Pseudomonas putida PP_4223, Diaminobutyrate-2-oxoglutarate transaminase [Q88F75]

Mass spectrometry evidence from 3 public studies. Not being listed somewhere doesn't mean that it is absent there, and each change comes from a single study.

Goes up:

- Pseudomonas putida KT2440 wild-type strain cultures | acetate vs glucose as carbon source | 5.2-fold (n=3)
- cells of engineered Pseudomonas putida KT2440 strains | evolved strain LSM1 vs parental strain JE3692, both in glucose minimal medium | 67-fold (n=4)
- cells of engineered Pseudomonas putida KT2440 strains | evolved strain LSM1 vs parental strain JE3692, both in high sugar mixture medium | 3.1-fold (n=4)
- genome-reduced Pseudomonas putida KT2440 SEM1.4 cells grown on acetate minimal medium | acetate-evolved clone vs parental strain, both grown in 100 mM acetate | 11-fold (n=4)
- genome-reduced Pseudomonas putida KT2440 SEM1.4 cells grown on acetate minimal medium | gacA E197K and fabB L77P double mutant vs parental strain, both grown in 100 mM acetate | 8.1-fold (n=4)